# ptsI (Phosphoenolpyruvate-protein phosphotransferase), Bordetella pertussis

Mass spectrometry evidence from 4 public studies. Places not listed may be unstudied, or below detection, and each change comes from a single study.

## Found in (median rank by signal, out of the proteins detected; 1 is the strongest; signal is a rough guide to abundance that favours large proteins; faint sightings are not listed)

• cultured cells: #960 of 1900 (2 studies, 710 to 1200)

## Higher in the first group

• hfq deletion vs wild type, both in iron-depleted medium — Bordetella pertussis Tohama I cultured in Steiner-Scholte medium — 8.8-fold (n=4)
• iron-depleted vs iron-replete medium, hfq mutant — Bordetella pertussis Tohama I cultured in Steiner-Scholte medium — quantified only in hfq mutant iron-depleted (n=4)

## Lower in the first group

• JN1 rplN 5'-UTR mutant vs wild type — Bordetella pertussis Tohama I bacterial cells grown in Stainer-Scholte medium — 1.6-fold (n=3)